== Cytochrome b-c1 complex subunit 6 (UQCRH), Canis lupus ==

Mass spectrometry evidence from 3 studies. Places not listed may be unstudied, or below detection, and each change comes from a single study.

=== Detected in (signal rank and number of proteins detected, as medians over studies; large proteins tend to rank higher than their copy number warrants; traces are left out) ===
- mammary tumor: rank 450 of 2000 (1 study)
- endothelial colony-forming cells: rank 1400 of 7200 (1 study)

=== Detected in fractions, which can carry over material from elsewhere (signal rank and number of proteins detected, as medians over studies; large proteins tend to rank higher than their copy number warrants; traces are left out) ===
- cecum, mucus: rank 120 of 2700 (1 study)
- proximal colon, mucus: rank 270 of 3200 (1 study)
- distal colon, mucus: rank 290 of 3600 (1 study)
- duodenum, mucus: rank 340 of 3300 (1 study)
- ileum, mucus: rank 770 of 3100 (1 study)
- jejunum, mucus: rank 1000 of 3500 (1 study)